Vitis vinifera VIT_07s0104g01800 (glutathione transferase)

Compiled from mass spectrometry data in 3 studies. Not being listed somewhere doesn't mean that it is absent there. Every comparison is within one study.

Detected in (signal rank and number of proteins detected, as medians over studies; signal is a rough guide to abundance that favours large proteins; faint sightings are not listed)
- leaf petiole (Vitis vinifera with Grapevine red blotch virus) | #930 of 4000 (1 study)
- leaf petiole | #970 of 3900 (1 study)
- leaf | #1000 of 2900 (1 study)
- leaf (Vitis vinifera with Grapevine red blotch virus) | #1100 of 3000 (1 study)
- berry skin (Vitis vinifera with Vitis berlandieri with Vitis riparia) | #660 of 1000 (1 study)

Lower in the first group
- veraison vs pre-veraison — berry mesocarp of Niagara Rosada grapevine — 4.1× (n=3)
- post-veraison vs pre-veraison — berry mesocarp of Niagara Rosada grapevine — 4× (n=3)